**PA 36:2**

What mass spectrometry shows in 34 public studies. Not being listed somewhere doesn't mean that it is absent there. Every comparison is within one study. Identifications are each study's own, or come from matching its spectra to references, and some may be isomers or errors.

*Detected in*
• liver (Mus musculus): 4 studies
• blood plasma (Homo sapiens): 3 studies
• sciatic nerve (Mus musculus): 3 studies
• blood plasma (Mus musculus): 3 studies
• Huh-7 Lok cells (Homo sapiens): 2 studies
• kidney (Mus musculus): 2 studies
• cultured cells (Trypanosoma brucei brucei): 2 studies
• leaf (Arabidopsis thaliana): 1 study
• root (Arabidopsis thaliana): 1 study
• skeletal muscle (Homo sapiens): 1 study
• muscle (Homo sapiens): 1 study
• liver (Homo sapiens): 1 study
• hepatocytes (Homo sapiens): 1 study
• brain organoids (Homo sapiens): 1 study
• adipose stem cells (Homo sapiens): 1 study
• HT-1080 cells (Homo sapiens): 1 study
• retina (Mus musculus): 1 study
• dorsal root ganglion (Mus musculus): 1 study
• epididymal adipose tissue (Mus musculus): 1 study
• cerebral cortex (Mus musculus): 1 study
• RAW264.7 cells (Mus musculus): 1 study
• entorhinal cortex (Mus musculus): 1 study
• primary visual cortex (Mus musculus): 1 study
• activated B cells (Mus musculus): 1 study
• CH12 cells (Mus musculus): 1 study
• brain (Mus musculus): 1 study
• spinal cord (Mus musculus): 1 study
• blood serum (Mus musculus): 1 study
• Neuro2A cells (Mus musculus): 1 study
• heart ventricle (Mus musculus): 1 study
• colon (Rattus norvegicus): 1 study
• intestinal neoplasm (Rattus norvegicus): 1 study
• cultured cells (Sinorhizobium meliloti): 1 study

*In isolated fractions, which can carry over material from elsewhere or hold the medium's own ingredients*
• skeletal muscle, mitochondria (Homo sapiens): 1 study
• RAW264.7 cells, dense microsomes (Mus musculus): 1 study
• RAW264.7 cells, mitochondria (Mus musculus): 1 study
• RAW264.7 cells, nucleus (Mus musculus): 1 study
• RAW264.7 cells, plasma membrane (Mus musculus): 1 study
• kidney cortex, mitochondria (Rattus norvegicus): 1 study

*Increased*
• db/db diabetic vs db/m control — kidney of mice — 4.1-fold (n=5)
• maternal high-fat diet vs maternal control diet, offspring on control diet — liver of adult male C57BL/6 mice — 3.7-fold (n=5)

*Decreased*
• alkylglycerol diet vs standard chow, in dilated cardiomyopathy — blood plasma of 26-week-old female mice — 1.8-fold (n=7)
• alkylglycerol diet vs standard chow, in non-transgenic mice — blood plasma of 26-week-old female mice — 1.7-fold (n=11)
• alkylglycerol diet vs standard chow, in dilated cardiomyopathy — blood plasma of 26-week-old male mice — 1.9-fold (n=8)
• Cre-positive (Myrf loss) vs Cre-negative, 6 weeks after tamoxifen — brain of Plp1-iCKO-Myrf mice — 2.6-fold (n=3)
• Cre-positive (Myrf loss) vs Cre-negative, 12 weeks after tamoxifen — brain of Plp1-iCKO-Myrf mice — 3-fold (n=5)
• Cre-positive (Myrf loss) vs Cre-negative, 18 weeks after tamoxifen — brain of Plp1-iCKO-Myrf mice — 2.3-fold (n=6)
• Cre-positive (Myrf loss) vs Cre-negative, 24 weeks after tamoxifen — brain of Plp1-iCKO-Myrf mice — 2.8-fold (n=4)
• Cre-positive (Myrf loss) vs Cre-negative, 12 weeks after tamoxifen — spinal cord of Plp1-iCKO-Myrf mice — 6.7-fold (n=5)
• Cre-positive (Myrf loss) vs Cre-negative, 18 weeks after tamoxifen — spinal cord of Plp1-iCKO-Myrf mice — 3.5-fold (n=8)
• Cre-positive (Myrf loss) vs Cre-negative, 24 weeks after tamoxifen — spinal cord of Plp1-iCKO-Myrf mice — 2.4-fold (n=3)